Compounds identified in a cooked cherry (Prunus avium) ethanol extract by LC-MS/MS

Cooked cherries were extracted with ethanol and profiled by reversed-phase LC-MS/MS in positive ion mode. Compounds were identified by spectral library matching, so the list is far from a complete inventory of the fruit.

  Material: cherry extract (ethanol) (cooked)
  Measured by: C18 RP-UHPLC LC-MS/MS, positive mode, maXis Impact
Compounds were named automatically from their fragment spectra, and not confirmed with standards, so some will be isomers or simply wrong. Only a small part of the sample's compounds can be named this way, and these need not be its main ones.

Phenylalanine; Tetrahydroharman-3-carboxylic acid; Tryptophan.

Tetrahydroharman-3-carboxylic acid is a tetrahydro-beta-carboline that forms from tryptophan in fruits and processed foods.